Csh3p (CSH3), Candida albicans [A0A1D8PLU5]

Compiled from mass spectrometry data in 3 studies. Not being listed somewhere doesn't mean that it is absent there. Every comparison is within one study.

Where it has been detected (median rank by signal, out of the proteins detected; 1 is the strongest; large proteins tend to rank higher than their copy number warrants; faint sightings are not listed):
• cultured cells: no. 1500 of 3800 (2 studies, 1400 to 1700)
• bone marrow-derived macrophages (Mus musculus with Candida albicans): no. 5100 of 9300 (1 study)

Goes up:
• Candida albicans SC5314 cells | Lee medium vs YNB minimal medium | 1.9× (n=4)